# E7D7X9, Pyrroline-5-carboxylate reductase in Homo sapiens

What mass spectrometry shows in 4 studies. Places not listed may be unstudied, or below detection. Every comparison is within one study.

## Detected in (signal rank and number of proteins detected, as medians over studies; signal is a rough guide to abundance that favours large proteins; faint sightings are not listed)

T2 cells	rank 1500 of 4700 (1 study)
coronary artery smooth muscle cells	rank 1500 of 3600 (2 studies, 1400 to 1600)
gingival fibroblasts (Homo sapiens with Human alphaherpesvirus 1)	rank 3100 of 5200 (1 study)

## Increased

human gingival fibroblasts cultured in vitro | HSV-1 infection 48 h vs 0 h | 1.6× (n=3)